# Gallus gallus PARP4, Poly [ADP-ribose] polymerase

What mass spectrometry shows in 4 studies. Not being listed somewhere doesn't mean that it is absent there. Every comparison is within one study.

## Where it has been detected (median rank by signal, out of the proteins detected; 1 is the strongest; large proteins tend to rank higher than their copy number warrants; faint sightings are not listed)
- bursa of Fabricius (Gallus gallus with Reticuloendotheliosis virus)	no. 420 of 5600 (1 study)
- DT40 cells	no. 3000 of 6100 (1 study)
- liver	no. 3000 of 5300 (1 study)

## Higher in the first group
- day 15 vs day 1 of chondrogenic culture [chondrogenic micromass cultures from chicken embryonic limb bud chondroprogenitor cells]: 2.1x (n=3)
- day 6 vs day 1 of chondrogenic culture [chondrogenic micromass cultures from chicken embryonic limb bud chondroprogenitor cells]: 2x (n=3)